Schizosaccharomyces pombe rrb1, Ribosome assembly protein rrb1

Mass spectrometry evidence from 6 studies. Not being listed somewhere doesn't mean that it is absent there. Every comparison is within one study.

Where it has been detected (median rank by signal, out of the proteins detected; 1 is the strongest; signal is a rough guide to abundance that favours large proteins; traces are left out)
• cultured cells	#910 of 2400 (4 studies, 350 to 980)

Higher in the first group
• culture medium of Schizosaccharomyces pombe cells grown in defined synthetic medium for 12 h | phosphate starvation for 12 h vs phosphate-replete medium | 2.3× (n=3)

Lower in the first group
• fission yeast p41-nmt1:slp1 cells grown in EMM | thiamine (4 h, slp1 repression) vs 0 h | 1.6× (n=4)
• fission yeast p41-nmt1:slp1 cells grown in EMM | thiamine (5 h, slp1 repression) vs 0 h | 1.7× (n=4)
• fission yeast p41-nmt1:slp1 cells grown in EMM | thiamine (6 h, slp1 repression) vs 0 h | 2.1× (n=4)
• Schizosaccharomyces pombe whole-cell lysates | phosphate-free medium for 4 h vs before starvation | 1.5×
• Schizosaccharomyces pombe whole-cell lysates | phosphate-free medium for 8 h vs before starvation | 1.9×
• Schizosaccharomyces pombe whole-cell lysates | phosphate-free medium for 12 h vs before starvation | 2×
• Schizosaccharomyces pombe whole-cell lysates | phosphate-free medium for 24 h vs before starvation | 2.3×